Sus scrofa UBE2D1 (CDGSH iron sulfur domain 1)

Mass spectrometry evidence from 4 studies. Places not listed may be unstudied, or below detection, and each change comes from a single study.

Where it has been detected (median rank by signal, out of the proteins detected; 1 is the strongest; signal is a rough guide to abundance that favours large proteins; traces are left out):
- heart left ventricle — no. 250 of 3500 (1 study)
- heart — no. 430 of 2400 (1 study)
- pancreatic ductal organoids — no. 2000 of 8300 (1 study)
- pituitary gland — no. 4200 of 6400 (1 study)